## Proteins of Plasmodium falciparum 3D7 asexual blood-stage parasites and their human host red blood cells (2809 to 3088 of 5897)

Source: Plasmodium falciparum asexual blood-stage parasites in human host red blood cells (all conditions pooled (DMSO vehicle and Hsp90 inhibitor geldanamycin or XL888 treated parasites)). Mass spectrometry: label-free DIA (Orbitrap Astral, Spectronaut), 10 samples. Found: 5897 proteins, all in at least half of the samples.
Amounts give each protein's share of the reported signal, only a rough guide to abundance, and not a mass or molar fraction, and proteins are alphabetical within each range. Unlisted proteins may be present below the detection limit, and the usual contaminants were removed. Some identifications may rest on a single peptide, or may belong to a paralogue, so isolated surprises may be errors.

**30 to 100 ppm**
ADRM1 (Proteasomal ubiquitin receptor ADRM1) [Q16186] from Homo sapiens
AHCYL1/AHCYL2 (S-adenosylhomocysteine hydrolase-like protein 1) [O43865] from Homo sapiens
AHSP (Alpha-hemoglobin-stabilizing protein) [Q9NZD4] from Homo sapiens
ALOX5 (Polyunsaturated fatty acid 5-lipoxygenase) [P09917] from Homo sapiens
AP1B1 (AP-1 complex subunit beta-1) [Q10567] from Homo sapiens
AP1M1 (AP-1 complex subunit mu-1) [Q9BXS5] from Homo sapiens
ATG7 (Ubiquitin-like modifier-activating enzyme ATG7) [O95352] from Homo sapiens
ATP6AP1 (V-type proton ATPase subunit S1) [Q15904] from Homo sapiens
ATP6V1G1 (V-type proton ATPase subunit G 1) [O75348] from Homo sapiens
BCL2L1 (Bcl-2-like protein 1) [Q07817] from Homo sapiens
CABIN1 (Calcineurin-binding protein cabin-1) [Q9Y6J0] from Homo sapiens
CASP8AP2 (CASP8-associated protein 2) [Q9UKL3] from Homo sapiens
CDC37 (Hsp90 co-chaperone Cdc37) [Q16543] from Homo sapiens
CDPK2 (Calcium-dependent protein kinase 2) [Q8ICR0] from Plasmodium falciparum
CHMP3 (Charged multivesicular body protein 3) [Q9Y3E7] from Homo sapiens
CHMP4B (Charged multivesicular body protein 4b) [Q9H444] from Homo sapiens
CLTB (Clathrin light chain B) [P09497] from Homo sapiens
COPS7B (COP9 signalosome complex subunit 7b) [Q9H9Q2] from Homo sapiens
CRKL (Crk-like protein) [P46109] from Homo sapiens
CS (Citrate synthase, mitochondrial) [O75390] from Homo sapiens
CTSE (Cathepsin E) [P14091] from Homo sapiens
CXADR (Coxsackievirus and adenovirus receptor) [P78310] from Homo sapiens
CYBA (Cytochrome b-245 light chain) [P13498] from Homo sapiens
CYFIP1 (Cytoplasmic FMR1-interacting protein 1) [Q7L576] from Homo sapiens
DCUN1D1 (DCN1-like protein 1) [Q96GG9] from Homo sapiens
DERA (Deoxyribose-phosphate aldolase) [Q9Y315] from Homo sapiens
DLG1 (Disks large homolog 1) [Q12959] from Homo sapiens
DNAJA2 (DnaJ homolog subfamily A member 2) [O60884] from Homo sapiens
DNAJB4 (DnaJ homolog subfamily B member 4) [Q9UDY4] from Homo sapiens
ECPAS (Proteasome adapter and scaffold protein ECM29) [Q5VYK3] from Homo sapiens
EIF3J (Eukaryotic translation initiation factor 3 subunit J) [O75822] from Homo sapiens
ELOB (Elongin-B) [Q15370] from Homo sapiens
ESYT2 (Extended synaptotagmin-2) [A0FGR8] from Homo sapiens
FAM114A2 (Protein FAM114A2) [Q9NRY5] from Homo sapiens
FBXL20 (F-box/LRR-repeat protein 20) [Q96IG2] from Homo sapiens
GLOD4 (Glyoxalase domain-containing protein 4) [Q9HC38] from Homo sapiens
GMFG (Glia maturation factor gamma) [O60234] from Homo sapiens
GMPS (GMP synthase [glutamine-hydrolyzing]) [P49915] from Homo sapiens
GNG2 (Guanine nucleotide-binding protein G(I)/G(S)/G(O) subunit gamma-2) [P59768] from Homo sapiens
GOLGB1 (Golgin subfamily B member 1) [Q14789] from Homo sapiens
GRHPR (Glyoxylate reductase/hydroxypyruvate reductase) [Q9UBQ7] from Homo sapiens
GSPT1 (Eukaryotic peptide chain release factor GTP-binding subunit ERF3A) [P15170] from Homo sapiens
HACD3 (Very-long-chain (3R)-3-hydroxyacyl-CoA dehydratase 3) [Q9P035] from Homo sapiens
HLA-A (HLA class I histocompatibility antigen, A alpha chain) [P04439] from Homo sapiens
HNRNPA2B1 (Heterogeneous nuclear ribonucleoproteins A2/B1) [P22626] from Homo sapiens
HNRNPC (Heterogeneous nuclear ribonucleoproteins C1/C2) [P07910] from Homo sapiens
HNRNPD (Heterogeneous nuclear ribonucleoprotein D0) [Q14103] from Homo sapiens
HNRNPH3 (Heterogeneous nuclear ribonucleoprotein H3) [P31942] from Homo sapiens
HSD17B12 (Very-long-chain 3-oxoacyl-CoA reductase) [Q53GQ0] from Homo sapiens
HSP90AB4P (Putative heat shock protein HSP 90-beta 4) [Q58FF6] from Homo sapiens
HSPD1 (60 kDa heat shock protein, mitochondrial) [P10809] from Homo sapiens
KPNA1 (Importin subunit alpha-5) [P52294] from Homo sapiens
LAP3 (Cytosol aminopeptidase) [P28838] from Homo sapiens
LMAN1 (Protein ERGIC-53) [P49257] from Homo sapiens
LMNB1 (Lamin-B1) [P20700] from Homo sapiens
LNPK (Endoplasmic reticulum junction formation protein lunapark) [Q9C0E8] from Homo sapiens
MBOAT2 (Membrane-bound glycerophospholipid O-acyltransferase 2) [Q6ZWT7] from Homo sapiens
NAPEPLD (N-acyl-phosphatidylethanolamine-hydrolyzing phospholipase D) [Q6IQ20] from Homo sapiens
NBAS (NBAS subunit of NRZ tethering complex) [A2RRP1] from Homo sapiens
NPTN (Neuroplastin) [Q9Y639] from Homo sapiens
NT5C3A (Cytosolic 5'-nucleotidase 3A) [Q9H0P0] from Homo sapiens
NUCB1 (Nucleobindin-1) [Q02818] from Homo sapiens
P4HB (Protein disulfide-isomerase) [P07237] from Homo sapiens
PAAF1 (Proteasomal ATPase-associated factor 1) [Q9BRP4] from Homo sapiens
PAXX (Protein PAXX) [Q9BUH6] from Homo sapiens
PF13_0277 (Uncharacterized protein PF13_0277) [Q8IDG7] from Plasmodium falciparum
PF3D7_0105800 (Cyclin-dependent kinases regulatory subunit) [Q8I283] from Plasmodium falciparum
PF3D7_0107400 (ATP synthase-associated protein, putative) [Q8I267] from Plasmodium falciparum
PF3D7_0107800 (Double-strand break repair protein MRE11) [A0A143ZUM0] from Plasmodium falciparum
PF3D7_0109950 (Uncharacterized protein) [A0A143ZXB9] from Plasmodium falciparum
PF3D7_0110100 (Selenocysteine-specific elongation factor, putative) [Q8I243] from Plasmodium falciparum
PF3D7_0213300 (Ribosomal protein L32) [C6S3B6] from Plasmodium falciparum
PF3D7_0213900 (protein-serine/threonine phosphatase) [O96219] from Plasmodium falciparum
PF3D7_0300900 (Stevor-like) [O97329] from Plasmodium falciparum
PF3D7_0307500 (Spindle and kinetochore-associated protein 2) [O97253] from Plasmodium falciparum
PF3D7_0314700 (RING finger protein RNF1) [O97260] from Plasmodium falciparum
PF3D7_0315400 (Merozoite surface protein C-terminal domain-containing protein) [O97269] from Plasmodium falciparum
PF3D7_0315800 (Zinc finger protein, putative) [O97273] from Plasmodium falciparum
PF3D7_0316900 (RING-type E3 ubiquitin transferase) [O77387] from Plasmodium falciparum
PF3D7_0319500 (RNA-binding protein, putative) [O97318] from Plasmodium falciparum
PF3D7_0321100 (Leucine-rich repeat protein) [O97287] from Plasmodium falciparum
PF3D7_0322400 (Regulator of initiation factor 2 (eIF2)) [C0H485] from Plasmodium falciparum
PF3D7_0323800 (Uncharacterized protein) [O97306] from Plasmodium falciparum
PF3D7_0403500 (ubiquitinyl hydrolase 1) [Q8I1Z5] from Plasmodium falciparum
PF3D7_0407900 (AAA family ATPase, putative) [Q9U0K7] from Plasmodium falciparum
PF3D7_0410300 (Protein phosphatase PPM1, putative) [Q9U0I5] from Plasmodium falciparum
PF3D7_0412400 (Erythrocyte membrane protein 1, PfEMP1) [Q9U0G6] from Plasmodium falciparum
PF3D7_0414200.1 (Calmodulin-like protein) [C0H4A2] from Plasmodium falciparum
PF3D7_0416200 (Uncharacterized protein) [Q8I1S5] from Plasmodium falciparum
PF3D7_0420400 (Ribosome-recycling factor) [Q8IFQ7] from Plasmodium falciparum
PF3D7_0504400 (RNA helicase) [Q8I457] from Plasmodium falciparum
PF3D7_0509100 (Structural maintenance of chromosomes protein 4, putative) [Q8I413] from Plasmodium falciparum
PF3D7_0509600 (asparagine--tRNA ligase) [Q8I408] from Plasmodium falciparum
PF3D7_0511200 (Stearoyl-CoA desaturase) [Q8I0W9] from Plasmodium falciparum
PF3D7_0511700 (EKC/KEOPS complex subunit CGI121) [Q8I3Y9] from Plasmodium falciparum
PF3D7_0514900 (Transcription initiation factor TFIID subunit 8) [Q8I3V9] from Plasmodium falciparum
PF3D7_0519500 (poly(A)-specific ribonuclease) [Q8I3R5] from Plasmodium falciparum
PF3D7_0524500 (Plasmodium falciparum erythrocyte membrane protein 1 acidic terminal segment domain-containing protein) [Q8I3M0] from Plasmodium falciparum
PF3D7_0525800 (Inner membrane complex protein 1g, putative) [Q8I3K7] from Plasmodium falciparum
PF3D7_0529400.1 (Uncharacterized protein) [A0A143ZXE1] from Plasmodium falciparum
PF3D7_0529800 (Rhoptry protein) [Q8I3H0] from Plasmodium falciparum
PF3D7_0603100 (RNA-binding protein, putative) [C6KSN1] from Plasmodium falciparum
PF3D7_0611300 (ATP synthase-associated protein, putative) [C6KSV8] from Plasmodium falciparum
PF3D7_0613500 (AP-3 complex subunit beta, putative) [C6KSX7] from Plasmodium falciparum
PF3D7_0617300 (RRM domain-containing protein) [C6KT14] from Plasmodium falciparum
PF3D7_0619000.2 (FPL domain-containing protein) [A0A143ZX45] from Plasmodium falciparum
PF3D7_0621100 (Type II protein arginine methyltransferase) [C6KT49] from Plasmodium falciparum
PF3D7_0622200 (Radical SAM protein, putative) [C6KT59] from Plasmodium falciparum
PF3D7_0625700 (Uncharacterized protein) [C6KT93] from Plasmodium falciparum
PF3D7_0626200 (Uncharacterized protein) [C6KT98] from Plasmodium falciparum
PF3D7_0704000 (Uncharacterized protein) [C0H4K3] from Plasmodium falciparum
PF3D7_0704900 (Peptide chain release factor 2) [Q8IC21] from Plasmodium falciparum
PF3D7_0707300 (Rhoptry-associated membrane antigen) [C0H4M0] from Plasmodium falciparum
PF3D7_0722500 (Pre-mRNA-splicing factor CWC15, putative) [Q8IBM8] from Plasmodium falciparum
PF3D7_0724700 (Uncharacterized protein) [C0H4P2] from Plasmodium falciparum
PF3D7_0726900 (Mitochondrial import inner membrane translocase subunit TIM50, putative) [Q8IBI8] from Plasmodium falciparum
PF3D7_0728800 (Uncharacterized protein) [Q8IBH0] from Plasmodium falciparum
PF3D7_0730200 (AP complex subunit beta) [Q8IBF8] from Plasmodium falciparum
PF3D7_0801500 (Nucleolar protein 10, putative) [Q8IAL3] from Plasmodium falciparum
PF3D7_0804000 (Splicing factor Cactin) [Q8IAN8] from Plasmodium falciparum
PF3D7_0805400 (N-acetyltransferase, GNAT family, putative) [C0H4R5] from Plasmodium falciparum
PF3D7_0810700 (Uncharacterized protein) [A0A143ZWS9] from Plasmodium falciparum
PF3D7_0813000 (Uncharacterized protein) [A0A5K1K7Z9] from Plasmodium falciparum
PF3D7_0814100 (Uncharacterized protein) [C0H4U6] from Plasmodium falciparum
PF3D7_0816700 (Trafficking protein particle complex subunit 2-like protein, putative) [C0H4V0] from Plasmodium falciparum
PF3D7_0821200 (Uncharacterized protein) [Q8IB46] from Plasmodium falciparum
PF3D7_0821300 (ATP-dependent RNA helicase DHX36, putative) [Q8IB47] from Plasmodium falciparum
PF3D7_0824900 (Uncharacterized protein) [Q8IB83] from Plasmodium falciparum
PF3D7_0828300 (Uncharacterized protein) [Q8IBB4] from Plasmodium falciparum
PF3D7_0902200 (non-specific serine/threonine protein kinase) [C0H514] from Plasmodium falciparum
PF3D7_0905100 (Nucleoporin NUP221, putative) [Q8I398] from Plasmodium falciparum
PF3D7_0911400 (NAA35-like N-terminal domain-containing protein) [Q8I338] from Plasmodium falciparum
PF3D7_0913700 (Uncharacterized protein) [Q8I315] from Plasmodium falciparum
PF3D7_0918200.1 (Large ribosomal subunit protein uL3c) [C0H543] from Plasmodium falciparum
PF3D7_0922400 (p-aminobenzoic acid synthase) [Q8I2T0] from Plasmodium falciparum
PF3D7_0923200 (NADPH--hemoprotein reductase) [C0H553] from Plasmodium falciparum
PF3D7_0926200 (Uncharacterized protein) [C0H562] from Plasmodium falciparum
PF3D7_0927800 (Cytochrome c oxidase subunit 5B, putative) [Q8I2N1] from Plasmodium falciparum
PF3D7_0934700 (UBX domain-containing protein, putative) [Q8I2H1] from Plasmodium falciparum
PF3D7_1003300 (N-terminal acetyltransferase A complex catalytic subunit ARD1, putative) [Q8IK04] from Plasmodium falciparum
PF3D7_1004200 (WD repeat-containing protein, putative) [Q8IJZ5] from Plasmodium falciparum
PF3D7_1009000 (diphthine methyl ester synthase) [Q8IJV5] from Plasmodium falciparum
PF3D7_1010200 (DNA2/NAM7 helicase, putative) [Q8IJU3] from Plasmodium falciparum
PF3D7_1011200.1 (BET1-like protein, putative) [Q8IJT3] from Plasmodium falciparum
PF3D7_1015000 (FAD synthase) [Q8IJP5] from Plasmodium falciparum
PF3D7_1016200 (Rab3 GTPase-activating protein non-catalytic subunit, putative) [Q8IJN4] from Plasmodium falciparum
PF3D7_1017300.1 (Golgi re-assembly stacking protein 1) [C6S3C8] from Plasmodium falciparum
PF3D7_1021200 (Uncharacterized protein) [Q8IJJ1] from Plasmodium falciparum
PF3D7_1021300 (Apicoplast integral membrane protein, putative) [Q8IJJ0] from Plasmodium falciparum
PF3D7_1024500 (Uncharacterized protein) [Q8IJG0] from Plasmodium falciparum
PF3D7_1025100 (glutamine--fructose-6-phosphate transaminase (isomerizing)) [Q8IJF3] from Plasmodium falciparum
PF3D7_1031500 (RNA helicase) [Q8IJ90] from Plasmodium falciparum
PF3D7_1035000 (U2 snRNA/tRNA pseudouridine synthase, putative) [Q8IJ59] from Plasmodium falciparum
PF3D7_1100800 (Pfmc-2TM Maurer's cleft two transmembrane protein) [Q8IIY8] from Plasmodium falciparum
PF3D7_1102700 (Early transcribed membrane protein 11.1) [Q7KQK8] from Plasmodium falciparum
PF3D7_1106200 (Uncharacterized protein) [Q8IIU1] from Plasmodium falciparum
PF3D7_1108900 (Tetratricopeptide repeat protein, putative) [Q8IIR4] from Plasmodium falciparum
PF3D7_1109400 (Essential nuclear protein 1, putative) [Q8IIR2] from Plasmodium falciparum
PF3D7_1111200 (WW domain-containing protein) [Q8IIQ0] from Plasmodium falciparum
PF3D7_1111300 (Protein transport protein BOS1, putative) [Q8IIP9] from Plasmodium falciparum
PF3D7_1113800 (Uncharacterized protein) [Q8IIM4] from Plasmodium falciparum
PF3D7_1117800 (DNA mismatch repair protein MLH) [Q8IIJ0] from Plasmodium falciparum
PF3D7_1122300 (Uncharacterized protein) [Q8IIE3] from Plasmodium falciparum
PF3D7_1123000 (SANT domain-containing protein) [Q8IID3] from Plasmodium falciparum
PF3D7_1123100 (Calcium-dependent protein kinase 7) [Q8IID2] from Plasmodium falciparum
PF3D7_1130600 (tRNA:m(4)X modification enzyme TRM13) [Q8II58] from Plasmodium falciparum
PF3D7_1133600 (Uncharacterized protein) [Q8II29] from Plasmodium falciparum
PF3D7_1205300 (Plasmodium RESA N-terminal domain-containing protein) [A0A143ZZL4] from Plasmodium falciparum
PF3D7_1209300 (Telomere repeat-binding zinc finger protein) [Q7KQK4] from Plasmodium falciparum
PF3D7_1212100 (Peripheral plastid protein 1, putative) [Q8I5T1] from Plasmodium falciparum
PF3D7_1226700 (U3 small nucleolar RNA-interacting protein 2, putative) [Q8I5F1] from Plasmodium falciparum
PF3D7_1227700 (Uncharacterized protein) [Q8I5E1] from Plasmodium falciparum
PF3D7_1228300 (NIMA related kinase 1) [Q8I5D5] from Plasmodium falciparum
PF3D7_1229600 (SAP domain-containing protein) [Q8I5C3] from Plasmodium falciparum
PF3D7_1233900 (Sentrin-specific protease 1) [Q8I583] from Plasmodium falciparum
PF3D7_1234300 (DNA polymerase II subunit 2) [Q8I579] from Plasmodium falciparum
PF3D7_1236300 (Tetratricopeptide repeat protein) [Q8I560] from Plasmodium falciparum
PF3D7_1238700 (BTB/POZ domain-containing protein, putative) [A0A144A4I8] from Plasmodium falciparum
PF3D7_1239500 (DNA topoisomerase 2) [Q8I528] from Plasmodium falciparum
PF3D7_1240000 (3-hydroxyisobutyryl-CoA hydrolase) [Q8I523] from Plasmodium falciparum
PF3D7_1242100 (Uncharacterized protein) [Q8I508] from Plasmodium falciparum
PF3D7_1243500 (Vacuolar-sorting protein SNF7, putative) [A0A144A0N0] from Plasmodium falciparum
PF3D7_1246700 (General stress protein FMN-binding split barrel domain-containing protein) [Q8I4W5] from Plasmodium falciparum
PF3D7_1249500 (Protein CutA, putative) [Q8I4T9] from Plasmodium falciparum
PF3D7_1303500 (Sodium/hydrogen exchanger) [Q8IET0] from Plasmodium falciparum
PF3D7_1305400 (AAR2 protein, putative) [Q8IER1] from Plasmodium falciparum
PF3D7_1306800 (RED-like protein, putative) [Q8IEP7] from Plasmodium falciparum
PF3D7_1309800 (Myb-like domain-containing protein) [Q8IEL7] from Plasmodium falciparum
PF3D7_1310300 (Zinc finger protein, putative) [Q8IEL2] from Plasmodium falciparum
PF3D7_1310400 (Uncharacterized protein) [Q8IEL1] from Plasmodium falciparum
PF3D7_1314700 (Pinin/SDK/MemA domain-containing protein, putative) [Q8IEG8] from Plasmodium falciparum
PF3D7_1318300 (Uncharacterized protein) [Q8IED3] from Plasmodium falciparum
PF3D7_1321300 (Uncharacterized protein) [Q8IEA1] from Plasmodium falciparum
PF3D7_1326000 (Uncharacterized protein) [A0A5K1K9E9] from Plasmodium falciparum
PF3D7_1332400 (Nucleotidyltransferase, putative) [A0A5K1K8X2] from Plasmodium falciparum
PF3D7_1335700 (Conserved oligomeric Golgi complex subunit 3, putative) [Q8IDX3] from Plasmodium falciparum
PF3D7_1342700 (DNA-directed RNA polymerases I, II, and III subunit RPABC4, putative) [Q8IDR2] from Plasmodium falciparum
PF3D7_1347400 (Uncharacterized protein) [A0A5K1K9F7] from Plasmodium falciparum
PF3D7_1348300 (Elongation factor Tu, putative) [Q8IDL6] from Plasmodium falciparum
PF3D7_1349500 (Uncharacterized protein) [A0A5K1K9F8] from Plasmodium falciparum
PF3D7_1354200 (Phosphoinositide phosphatase SAC1) [Q8IDF9] from Plasmodium falciparum
PF3D7_1355300 (Histone-lysine N-methyltransferase, putative) [Q8IDE8] from Plasmodium falciparum
PF3D7_1356100 (Dynein heavy chain) [Q8IDE1] from Plasmodium falciparum
PF3D7_1358200 (Uncharacterized protein) [C0H5I8] from Plasmodium falciparum
PF3D7_1365400 (Ubiquitin-activating enzyme) [Q8ID54] from Plasmodium falciparum
PF3D7_1365700 (SNARE associated Golgi protein, putative) [Q8ID52] from Plasmodium falciparum
PF3D7_1403700 (Translocation associated membrane protein, putative) [Q8IM57] from Plasmodium falciparum
PF3D7_1408200 (AP2 domain transcription factor AP2-G2, putative) [Q8IM14] from Plasmodium falciparum
PF3D7_1408400 (FANCJ-like helicase, putative) [Q8IM12] from Plasmodium falciparum
PF3D7_1409000 (WD repeat-containing protein, putative) [Q8IM06] from Plasmodium falciparum
PF3D7_1411500 (MI domain-containing protein) [Q8ILY0] from Plasmodium falciparum
PF3D7_1413800 (2-(3-amino-3-carboxypropyl)histidine synthase subunit 1) [Q8ILV7] from Plasmodium falciparum
PF3D7_1420900 (mannose-1-phosphate guanylyltransferase) [Q8ILP1] from Plasmodium falciparum
PF3D7_1421000 (DIX domain-containing protein, putative) [Q8ILP0] from Plasmodium falciparum
PF3D7_1423200 (Peptidyl-prolyl cis-trans isomerase) [Q8ILM0] from Plasmodium falciparum
PF3D7_1435000 (Cytochrome c oxidase assembly protein COX15, putative) [Q8ILB4] from Plasmodium falciparum
PF3D7_1435100 (Ribonuclease H2 subunit B, putative) [Q8ILB3] from Plasmodium falciparum
PF3D7_1443100 (Mif2/CENP-C cupin domain-containing protein) [Q8IL40] from Plasmodium falciparum
PF3D7_1447200 (Transcription initiation factor IIF subunit alpha) [Q8IL00] from Plasmodium falciparum
PF3D7_1448800 (Appr-1-p processing domain protein) [Q8IKY5] from Plasmodium falciparum
PF3D7_1450500 (Symplekin C-terminal domain-containing protein) [Q8IKX1] from Plasmodium falciparum
PF3D7_1451700 (Calcineurin subunit B) [Q8IKV9] from Plasmodium falciparum
PF3D7_1452700 (U1 snRNP-associated protein, putative) [Q8IKU9] from Plasmodium falciparum
PF3D7_1461200 (U3 small nucleolar ribonucleoprotein protein IMP3, putative) [A0A144A2N8] from Plasmodium falciparum
PF3D7_1462100 (Uncharacterized protein) [Q8IKL3] from Plasmodium falciparum
PF3D7_1465000 (Cytochrome c oxidase subunit ApiCOX25, putative) [Q8IKI8] from Plasmodium falciparum
PF3D7_1465300 (ribonuclease Z) [Q8IKI5] from Plasmodium falciparum
PF3D7_1478000 (Plasmodium RESA N-terminal domain-containing protein) [Q8IK55] from Plasmodium falciparum
PF3D7_API02900 (Elongation factor Tu) [A0A140KXW6] from Plasmodium falciparum
PLEKHF2 (Pleckstrin homology domain-containing family F member 2) [Q9H8W4] from Homo sapiens
PLIN3 (Perilipin-3) [O60664] from Homo sapiens
PLSCR (Phospholipid scramblase) [Q8IJH8] from Plasmodium falciparum
PPIP5K2 (Inositol hexakisphosphate and diphosphoinositol-pentakisphosphate kinase 2) [O43314] from Homo sapiens
PPP1R7 (Protein phosphatase 1 regulatory subunit 7) [Q15435] from Homo sapiens
PSEN1 (Presenilin-1) [P49768] from Homo sapiens
PSMA2 (Proteasome subunit alpha type-2) [P25787] from Homo sapiens
PSMB7 (Proteasome subunit beta type-7) [Q99436] from Homo sapiens
PTH1R (Parathyroid hormone/parathyroid hormone-related peptide receptor) [Q03431] from Homo sapiens
PTPN7 (Tyrosine-protein phosphatase non-receptor type 7) [P35236] from Homo sapiens
RABGGTA (Geranylgeranyl transferase type-2 subunit alpha) [Q92696] from Homo sapiens
RFT1 (Man(5)GlcNAc(2)-PP-dolichol translocation protein RFT1) [Q96AA3] from Homo sapiens
RGCC (Regulator of cell cycle RGCC) [Q9H4X1] from Homo sapiens
RGS10 (Regulator of G-protein signaling 10) [O43665] from Homo sapiens
RNASE2 (Non-secretory ribonuclease) [P10153] from Homo sapiens
RNPEP (Aminopeptidase B) [Q9H4A4] from Homo sapiens
ROCK2 (Rho-associated protein kinase 2) [O75116] from Homo sapiens
RPN1 (Dolichyl-diphosphooligosaccharide--protein glycosyltransferase subunit 1) [P04843] from Homo sapiens
RPS6KA3 (Ribosomal protein S6 kinase alpha-3) [P51812] from Homo sapiens
RXFP3 (Relaxin-3 receptor 1) [Q9NSD7] from Homo sapiens
SEC11A (Signal peptidase complex catalytic subunit SEC11A) [P67812] from Homo sapiens
SEC14L2 (SEC14-like protein 2) [O76054] from Homo sapiens
SEC61G (Protein transport protein Sec61 subunit gamma) [P60059] from Homo sapiens
SERPING1 (Plasma protease C1 inhibitor) [P05155] from Homo sapiens
SLC12A6 (Solute carrier family 12 member 6) [Q9UHW9] from Homo sapiens
SLC25A5 (ADP/ATP translocase 2) [P05141] from Homo sapiens
SLC44A1 (Choline transporter-like protein 1) [Q8WWI5] from Homo sapiens
SLC7A1 (High affinity cationic amino acid transporter 1) [P30825] from Homo sapiens
SPCS2 (Signal peptidase complex subunit 2) [Q15005] from Homo sapiens
SSR4 (Translocon-associated protein subunit delta) [P51571] from Homo sapiens
STEAP3 (Metalloreductase STEAP3) [Q658P3] from Homo sapiens
SufC (Iron-sulfur cluster assembly protein SufC) [Q8ILW0] from Plasmodium falciparum
TAOK3 (Serine/threonine-protein kinase TAO3) [Q9H2K8] from Homo sapiens
TMC6 (Transmembrane channel-like protein 6) [Q7Z403] from Homo sapiens
TMC8 (Transmembrane channel-like protein 8) [Q8IU68] from Homo sapiens
TMED7 (Transmembrane emp24 domain-containing protein 7) [Q9Y3B3] from Homo sapiens
TMEM109 (Voltage-gated monoatomic cation channel TMEM109) [Q9BVC6] from Homo sapiens
TMEM97 (Sigma intracellular receptor 2) [Q5BJF2] from Homo sapiens
TRIM21 (E3 ubiquitin-protein ligase TRIM21) [P19474] from Homo sapiens
TSC22D4 (TSC22 domain family protein 4) [Q9Y3Q8] from Homo sapiens
TSG101 (Tumor susceptibility gene 101 protein) [Q99816] from Homo sapiens
UBE2D3 (Ubiquitin-conjugating enzyme E2 D3) [P61077] from Homo sapiens
USP19 (Ubiquitin carboxyl-terminal hydrolase 19) [O94966] from Homo sapiens
VCAM1 (Vascular cell adhesion protein 1) [P19320] from Homo sapiens
VKORC1L1 (Vitamin K epoxide reductase complex subunit 1-like protein 1) [Q8N0U8] from Homo sapiens
VPS45 (Vacuolar protein sorting-associated protein 45) [Q9NRW7] from Homo sapiens
XPNPEP1 (Xaa-Pro aminopeptidase 1) [Q9NQW7] from Homo sapiens
YBX3 (Y-box-binding protein 3) [P16989] from Homo sapiens
YPEL4 (Protein yippee-like 4) [Q96NS1] from Homo sapiens
ZDHHC14 (Palmitoyltransferase ZDHHC14) [Q8IZN3] from Homo sapiens
ZW10 (Centromere/kinetochore protein zw10 homolog) [O43264] from Homo sapiens